SAUSA300_1706 (Radical SAM core domain-containing protein), Staphylococcus aureus

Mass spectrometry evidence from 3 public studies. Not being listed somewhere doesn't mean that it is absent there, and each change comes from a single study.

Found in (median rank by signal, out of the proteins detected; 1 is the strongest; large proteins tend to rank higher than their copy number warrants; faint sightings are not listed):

cultured cells [rank 1200 of 1900 (2 studies, 1100 to 1300)]

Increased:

Staphylococcus aureus USA300 JE2 cultures in BHI broth | cefazolin (16 µg/mL) vs untreated | 2.5x (n=3)

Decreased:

Staphylococcus aureus USA300 Lac (JE2) cells | 6 µM L15 (5 h) vs DMSO | 1.7x (n=4)
cells of Staphylococcus aureus USA300 LAC grown in TSB | 6 h vs 3 h of growth | 2.8x (n=4)
cells of Staphylococcus aureus USA300 LAC grown in TSB | 16 h vs 3 h of growth | 7.3x (n=4)